Chlamydomonas reinhardtii CHLRE_01g033091v5 ((1 of 1) 6.3.1.14 - Diphthine--ammonia ligase / Diphthamide synthetase)

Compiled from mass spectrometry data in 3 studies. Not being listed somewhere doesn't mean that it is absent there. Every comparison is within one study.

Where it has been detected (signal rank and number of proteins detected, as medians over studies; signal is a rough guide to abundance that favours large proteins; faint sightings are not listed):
• cultured cells	#5900 of 11000 (1 study)

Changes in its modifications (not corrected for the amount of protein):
• S1205 phosphorylation (CHLRE_01g033091v5): Chlamydomonas reinhardtii cells | PetD ΔN vs wild type | 1.7-fold higher (n=4)
• S1570 phosphorylation (CHLRE_01g033091v5): Chlamydomonas reinhardtii cells grown photoautotrophically in TP medium (strains CC-124, CC-125 and CC-4375 IFT46::YFP) | high light for 24 h vs normal light | 1.7-fold higher (n=12)
• S1794 phosphorylation (CHLRE_01g033091v5): Chlamydomonas reinhardtii cells grown photoautotrophically in TP medium (strains CC-124, CC-125 and CC-4375 IFT46::YFP) | high light for 24 h vs normal light | 1.8-fold higher (n=12)